LSM14B – LSM family member 14B, Sus scrofa

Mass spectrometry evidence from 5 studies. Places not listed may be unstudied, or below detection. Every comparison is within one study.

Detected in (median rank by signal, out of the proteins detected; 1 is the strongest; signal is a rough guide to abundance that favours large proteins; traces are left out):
  oocytes  rank 260 of 1700 (1 study)
  cerebral cortex  rank 3100 of 4600 (1 study)
  pancreas  rank 4300 of 6900 (1 study)
  pancreatic ductal organoids  rank 5600 of 8300 (1 study)

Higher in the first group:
  longissimus dorsi muscle of small-body Lijiang pigs | 6 months vs 0 months old, small-body Lijiang pigs | 1.7x (n=3)